# Plasmodium falciparum Uncharacterized protein (PF3D7_1131200)

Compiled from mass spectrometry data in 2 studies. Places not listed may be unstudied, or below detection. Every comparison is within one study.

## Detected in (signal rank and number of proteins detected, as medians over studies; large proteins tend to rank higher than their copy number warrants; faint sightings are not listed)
- stage V gametocytes; #1500 of 2300 (1 study)

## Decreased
- DPL deletion vs wild type, day 6 [Plasmodium falciparum IGP2 gametocytes in cultured human red blood cells]: 2x (n=4)
- DPL deletion vs wild type, day 9 [Plasmodium falciparum IGP2 gametocytes in cultured human red blood cells]: 2.9x (n=4)
- DPL deletion vs wild type, day 12 [Plasmodium falciparum IGP2 gametocytes in cultured human red blood cells]: 5.1x (n=4)